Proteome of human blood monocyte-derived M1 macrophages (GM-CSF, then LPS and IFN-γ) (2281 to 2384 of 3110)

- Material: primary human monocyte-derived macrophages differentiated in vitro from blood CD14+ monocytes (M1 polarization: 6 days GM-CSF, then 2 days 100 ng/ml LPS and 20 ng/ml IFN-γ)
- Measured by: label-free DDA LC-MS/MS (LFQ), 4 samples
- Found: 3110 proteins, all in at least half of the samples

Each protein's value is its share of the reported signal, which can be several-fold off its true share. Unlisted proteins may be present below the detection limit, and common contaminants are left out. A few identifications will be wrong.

{"Rank": 2281, "Gene": "UBXN1", "Protein": "UBX domain-containing protein 1", "Amount (ppm)": 34, "Detected in": "2/4"}
{"Rank": 2282, "Gene": "NRDC", "Protein": "Nardilysin", "Amount (ppm)": 34, "Detected in": "4/4"}
{"Rank": 2283, "Gene": "CCDC22", "Protein": "Coiled-coil domain-containing protein 22", "Amount (ppm)": 34, "Detected in": "4/4"}
{"Rank": 2284, "Gene": "MFSD1", "Protein": "Lysosomal dipeptide transporter MFSD1", "Amount (ppm)": 34, "Detected in": "3/4"}
{"Rank": 2285, "Gene": "MRPL23", "Protein": "Large ribosomal subunit protein uL23m", "Amount (ppm)": 34, "Detected in": "3/4"}
{"Rank": 2286, "Gene": "MREG", "Protein": "Melanoregulin", "Amount (ppm)": 34, "Detected in": "3/4"}
{"Rank": 2287, "Gene": "COMMD8", "Protein": "COMM domain-containing protein 8", "Amount (ppm)": 34, "Detected in": "3/4"}
{"Rank": 2288, "Gene": "VMA12", "Protein": "Vacuolar ATPase assembly protein VMA12", "Amount (ppm)": 34, "Detected in": "4/4"}
{"Rank": 2289, "Gene": "VPS13C", "Protein": "Intermembrane lipid transfer protein VPS13C", "Amount (ppm)": 34, "Detected in": "4/4"}
{"Rank": 2290, "Gene": "TRIM22", "Protein": "E3 ubiquitin-protein ligase TRIM22", "Amount (ppm)": 34, "Detected in": "4/4"}
{"Rank": 2291, "Gene": "NRP1", "Protein": "Neuropilin-1", "Amount (ppm)": 34, "Detected in": "3/4"}
{"Rank": 2292, "Gene": "SLC4A2", "Protein": "Anion exchange protein 2", "Amount (ppm)": 34, "Detected in": "3/4"}
{"Rank": 2293, "Gene": "CRKL", "Protein": "Crk-like protein", "Amount (ppm)": 33, "Detected in": "2/4"}
{"Rank": 2294, "Gene": "XPO7", "Protein": "Exportin-7", "Amount (ppm)": 33, "Detected in": "3/4"}
{"Rank": 2295, "Gene": "DHRS7B", "Protein": "Dehydrogenase/reductase SDR family member 7B", "Amount (ppm)": 33, "Detected in": "4/4"}
{"Rank": 2296, "Gene": "GAK", "Protein": "Cyclin-G-associated kinase", "Amount (ppm)": 33, "Detected in": "3/4"}
{"Rank": 2297, "Gene": "IMPDH1", "Protein": "Inosine-5'-monophosphate dehydrogenase 1", "Amount (ppm)": 33, "Detected in": "2/4"}
{"Rank": 2298, "Gene": "RABGGTA", "Protein": "Geranylgeranyl transferase type-2 subunit alpha", "Amount (ppm)": 33, "Detected in": "4/4"}
{"Rank": 2299, "Gene": "SKIC2", "Protein": "Superkiller complex protein 2", "Amount (ppm)": 33, "Detected in": "3/4"}
{"Rank": 2300, "Gene": "SNX17", "Protein": "Sorting nexin-17", "Amount (ppm)": 33, "Detected in": "3/4"}
{"Rank": 2301, "Gene": "NUFIP2", "Protein": "FMR1-interacting protein NUFIP2", "Amount (ppm)": 33, "Detected in": "3/4"}
{"Rank": 2302, "Gene": "GLIPR1", "Protein": "Glioma pathogenesis-related protein 1", "Amount (ppm)": 33, "Detected in": "2/4"}
{"Rank": 2303, "Gene": "PANK4", "Protein": "4'-phosphopantetheine phosphatase", "Amount (ppm)": 33, "Detected in": "3/4"}
{"Rank": 2304, "Gene": "SUMF2", "Protein": "Inactive C-alpha-formylglycine-generating enzyme 2", "Amount (ppm)": 33, "Detected in": "4/4"}
{"Rank": 2305, "Gene": "CERT1", "Protein": "Ceramide transfer protein", "Amount (ppm)": 33, "Detected in": "4/4"}
{"Rank": 2306, "Gene": "FES", "Protein": "Tyrosine-protein kinase Fes/Fps", "Amount (ppm)": 33, "Detected in": "4/4"}
{"Rank": 2307, "Gene": "BABAM1", "Protein": "BRISC and BRCA1-A complex member 1", "Amount (ppm)": 33, "Detected in": "3/4"}
{"Rank": 2308, "Gene": "FIP1L1", "Protein": "Pre-mRNA 3'-end-processing factor FIP1", "Amount (ppm)": 33, "Detected in": "3/4"}
{"Rank": 2309, "Gene": "MPZL1", "Protein": "Myelin protein zero-like protein 1", "Amount (ppm)": 33, "Detected in": "4/4"}
{"Rank": 2310, "Gene": "PGM1", "Protein": "Phosphoglucomutase-1", "Amount (ppm)": 33, "Detected in": "4/4"}
{"Rank": 2311, "Gene": "DPP9", "Protein": "Dipeptidyl peptidase 9", "Amount (ppm)": 33, "Detected in": "3/4"}
{"Rank": 2312, "Gene": "BCAT1", "Protein": "Branched-chain-amino-acid aminotransferase, cytosolic", "Amount (ppm)": 33, "Detected in": "4/4"}
{"Rank": 2313, "Gene": "TRAPPC11", "Protein": "Trafficking protein particle complex subunit 11", "Amount (ppm)": 33, "Detected in": "4/4"}
{"Rank": 2314, "Gene": "APBB1IP", "Protein": "Amyloid beta A4 precursor protein-binding family B member 1-interacting protein", "Amount (ppm)": 33, "Detected in": "4/4"}
{"Rank": 2315, "Gene": "COMMD9", "Protein": "COMM domain-containing protein 9", "Amount (ppm)": 33, "Detected in": "3/4"}
{"Rank": 2316, "Gene": "MARCHF5", "Protein": "E3 ubiquitin-protein ligase MARCHF5", "Amount (ppm)": 33, "Detected in": "2/4"}
{"Rank": 2317, "Gene": "RBMS1", "Protein": "RNA-binding motif, single-stranded-interacting protein 1", "Amount (ppm)": 33, "Detected in": "3/4"}
{"Rank": 2318, "Gene": "MFN2", "Protein": "Mitofusin-2", "Amount (ppm)": 33, "Detected in": "4/4"}
{"Rank": 2319, "Gene": "ROCK1", "Protein": "Rho-associated protein kinase 1", "Amount (ppm)": 32, "Detected in": "4/4"}
{"Rank": 2320, "Gene": "POLR2A", "Protein": "DNA-directed RNA polymerase II subunit RPB1", "Amount (ppm)": 32, "Detected in": "4/4"}
{"Rank": 2321, "Gene": "ATP11A", "Protein": "Phospholipid-transporting ATPase IH", "Amount (ppm)": 32, "Detected in": "4/4"}
{"Rank": 2322, "Gene": "RELB", "Protein": "Transcription factor RelB", "Amount (ppm)": 32, "Detected in": "3/4"}
{"Rank": 2323, "Gene": "LXN", "Protein": "Latexin", "Amount (ppm)": 32, "Detected in": "2/4"}
{"Rank": 2324, "Gene": "KPNA2", "Protein": "Importin subunit alpha-1", "Amount (ppm)": 32, "Detected in": "3/4"}
{"Rank": 2325, "Gene": "CSDE1", "Protein": "Cold shock domain-containing protein E1", "Amount (ppm)": 32, "Detected in": "4/4"}
{"Rank": 2326, "Gene": "ARFIP1", "Protein": "Arfaptin-1", "Amount (ppm)": 32, "Detected in": "4/4"}
{"Rank": 2327, "Gene": "IFIT5", "Protein": "Interferon-induced protein with tetratricopeptide repeats 5", "Amount (ppm)": 32, "Detected in": "2/4"}
{"Rank": 2328, "Gene": "CUL5", "Protein": "Cullin-5", "Amount (ppm)": 32, "Detected in": "4/4"}
{"Rank": 2329, "Gene": "PRPF6", "Protein": "Pre-mRNA-processing factor 6", "Amount (ppm)": 32, "Detected in": "4/4"}
{"Rank": 2330, "Gene": "SLC25A40", "Protein": "Mitochondrial glutathione transporter SLC25A40", "Amount (ppm)": 32, "Detected in": "3/4"}
{"Rank": 2331, "Gene": "CAD", "Protein": "Multifunctional protein CAD", "Amount (ppm)": 32, "Detected in": "4/4"}
{"Rank": 2332, "Gene": "ITGAV", "Protein": "Integrin alpha-V", "Amount (ppm)": 32, "Detected in": "4/4"}
{"Rank": 2333, "Gene": "MRPL14", "Protein": "Large ribosomal subunit protein uL14m", "Amount (ppm)": 32, "Detected in": "4/4"}
{"Rank": 2334, "Gene": "CD46", "Protein": "Membrane cofactor protein", "Amount (ppm)": 32, "Detected in": "4/4"}
{"Rank": 2335, "Gene": "AUP1", "Protein": "Lipid droplet-regulating VLDL assembly factor AUP1", "Amount (ppm)": 32, "Detected in": "4/4"}
{"Rank": 2336, "Gene": "KCNK6", "Protein": "Potassium channel subfamily K member 6", "Amount (ppm)": 32, "Detected in": "3/4"}
{"Rank": 2337, "Gene": "COPS5", "Protein": "COP9 signalosome complex subunit 5", "Amount (ppm)": 32, "Detected in": "3/4"}
{"Rank": 2338, "Gene": "CLASP2", "Protein": "CLIP-associating protein 2", "Amount (ppm)": 32, "Detected in": "4/4"}
{"Rank": 2339, "Gene": "MCTS1", "Protein": "Malignant T-cell-amplified sequence 1", "Amount (ppm)": 31, "Detected in": "3/4"}
{"Rank": 2340, "Gene": "ARHGAP10", "Protein": "Rho GTPase-activating protein 10", "Amount (ppm)": 31, "Detected in": "4/4"}
{"Rank": 2341, "Gene": "WASHC2A", "Protein": "WASH complex subunit 2A", "Amount (ppm)": 31, "Detected in": "3/4"}
{"Rank": 2342, "Gene": "SMARCE1", "Protein": "SWI/SNF-related matrix-associated actin-dependent regulator of chromatin subfamily E member 1", "Amount (ppm)": 31, "Detected in": "3/4"}
{"Rank": 2343, "Gene": "POLDIP3", "Protein": "Polymerase delta-interacting protein 3", "Amount (ppm)": 31, "Detected in": "3/4"}
{"Rank": 2344, "Gene": "VPS26B", "Protein": "Vacuolar protein sorting-associated protein 26B", "Amount (ppm)": 31, "Detected in": "3/4"}
{"Rank": 2345, "Gene": "TFAM", "Protein": "Transcription factor A, mitochondrial", "Amount (ppm)": 31, "Detected in": "4/4"}
{"Rank": 2346, "Gene": "PLAA", "Protein": "Phospholipase A-2-activating protein", "Amount (ppm)": 31, "Detected in": "4/4"}
{"Rank": 2347, "Gene": "HSDL1", "Protein": "Inactive hydroxysteroid dehydrogenase-like protein 1", "Amount (ppm)": 31, "Detected in": "3/4"}
{"Rank": 2348, "Gene": "MRPS22", "Protein": "Small ribosomal subunit protein mS22", "Amount (ppm)": 31, "Detected in": "4/4"}
{"Rank": 2349, "Gene": "SLC1A3", "Protein": "Excitatory amino acid transporter 1", "Amount (ppm)": 31, "Detected in": "3/4"}
{"Rank": 2350, "Gene": "ACOT8", "Protein": "Acyl-coenzyme A thioesterase 8", "Amount (ppm)": 31, "Detected in": "3/4"}
{"Rank": 2351, "Gene": "PPM1B", "Protein": "Protein phosphatase 1B", "Amount (ppm)": 31, "Detected in": "3/4"}
{"Rank": 2352, "Gene": "FXR2", "Protein": "RNA-binding protein FXR2", "Amount (ppm)": 31, "Detected in": "3/4"}
{"Rank": 2353, "Gene": "NUP133", "Protein": "Nuclear pore complex protein Nup133", "Amount (ppm)": 31, "Detected in": "4/4"}
{"Rank": 2354, "Gene": "C11orf54", "Protein": "Ester hydrolase C11orf54", "Amount (ppm)": 31, "Detected in": "2/4"}
{"Rank": 2355, "Gene": "SERPING1", "Protein": "Plasma protease C1 inhibitor", "Amount (ppm)": 31, "Detected in": "4/4"}
{"Rank": 2356, "Gene": "GRSF1", "Protein": "G-rich sequence factor 1", "Amount (ppm)": 31, "Detected in": "4/4"}
{"Rank": 2357, "Gene": "UBE2M", "Protein": "NEDD8-conjugating enzyme Ubc12", "Amount (ppm)": 31, "Detected in": "4/4"}
{"Rank": 2358, "Gene": "TRIP12", "Protein": "E3 ubiquitin-protein ligase TRIP12", "Amount (ppm)": 31, "Detected in": "4/4"}
{"Rank": 2359, "Gene": "OXCT1", "Protein": "Succinyl-CoA:3-ketoacid coenzyme A transferase 1, mitochondrial", "Amount (ppm)": 31, "Detected in": "3/4"}
{"Rank": 2360, "Gene": "ENPP4", "Protein": "Bis(5'-adenosyl)-triphosphatase ENPP4", "Amount (ppm)": 31, "Detected in": "4/4"}
{"Rank": 2361, "Gene": "FGD2", "Protein": "FYVE, RhoGEF and PH domain-containing protein 2", "Amount (ppm)": 31, "Detected in": "3/4"}
{"Rank": 2362, "Gene": "MARK2", "Protein": "Serine/threonine-protein kinase MARK2", "Amount (ppm)": 31, "Detected in": "4/4"}
{"Rank": 2363, "Gene": "WDFY4", "Protein": "WD repeat- and FYVE domain-containing protein 4", "Amount (ppm)": 31, "Detected in": "4/4"}
{"Rank": 2364, "Gene": "SPART", "Protein": "Spartin", "Amount (ppm)": 31, "Detected in": "3/4"}
{"Rank": 2365, "Gene": "PPIG", "Protein": "Peptidyl-prolyl cis-trans isomerase G", "Amount (ppm)": 31, "Detected in": "3/4"}
{"Rank": 2366, "Gene": "ANTXR2", "Protein": "Anthrax toxin receptor 2", "Amount (ppm)": 31, "Detected in": "2/4"}
{"Rank": 2367, "Gene": "LRRC8C", "Protein": "Volume-regulated anion channel subunit LRRC8C", "Amount (ppm)": 30, "Detected in": "4/4"}
{"Rank": 2368, "Gene": "MRPL58", "Protein": "Large ribosomal subunit protein mL62", "Amount (ppm)": 30, "Detected in": "3/4"}
{"Rank": 2369, "Gene": "GPC4", "Protein": "Glypican-4", "Amount (ppm)": 30, "Detected in": "3/4"}
{"Rank": 2370, "Gene": "DNAJC8", "Protein": "DnaJ homolog subfamily C member 8", "Amount (ppm)": 30, "Detected in": "3/4"}
{"Rank": 2371, "Gene": "ATP13A3", "Protein": "Polyamine-transporting ATPase 13A3", "Amount (ppm)": 30, "Detected in": "2/4"}
{"Rank": 2372, "Gene": "CBL", "Protein": "E3 ubiquitin-protein ligase CBL", "Amount (ppm)": 30, "Detected in": "4/4"}
{"Rank": 2373, "Gene": "SORD", "Protein": "Sorbitol dehydrogenase", "Amount (ppm)": 30, "Detected in": "3/4"}
{"Rank": 2374, "Gene": "CARM1", "Protein": "Histone-arginine methyltransferase CARM1", "Amount (ppm)": 30, "Detected in": "4/4"}
{"Rank": 2375, "Gene": "NUP98", "Protein": "Nuclear pore complex protein Nup98-Nup96", "Amount (ppm)": 30, "Detected in": "4/4"}
{"Rank": 2376, "Gene": "OPTN", "Protein": "Optineurin", "Amount (ppm)": 30, "Detected in": "3/4"}
{"Rank": 2377, "Gene": "REL", "Protein": "Proto-oncogene c-Rel", "Amount (ppm)": 30, "Detected in": "2/4"}
{"Rank": 2378, "Gene": "CTNNBL1", "Protein": "Beta-catenin-like protein 1", "Amount (ppm)": 30, "Detected in": "3/4"}
{"Rank": 2379, "Gene": "SGSH", "Protein": "N-sulphoglucosamine sulphohydrolase", "Amount (ppm)": 30, "Detected in": "3/4"}
{"Rank": 2380, "Gene": "C1QA", "Protein": "Complement C1q subcomponent subunit A", "Amount (ppm)": 30, "Detected in": "2/4"}
{"Rank": 2381, "Gene": "RHOT1", "Protein": "Mitochondrial Rho GTPase 1", "Amount (ppm)": 30, "Detected in": "4/4"}
{"Rank": 2382, "Gene": "CCZ1/CCZ1B", "Protein": "Vacuolar fusion protein CCZ1 homolog", "Amount (ppm)": 30, "Detected in": "4/4"}
{"Rank": 2383, "Gene": "NENF", "Protein": "Neudesin", "Amount (ppm)": 30, "Detected in": "4/4"}
{"Rank": 2384, "Gene": "SRGAP2", "Protein": "SLIT-ROBO Rho GTPase-activating protein 2", "Amount (ppm)": 30, "Detected in": "3/4"}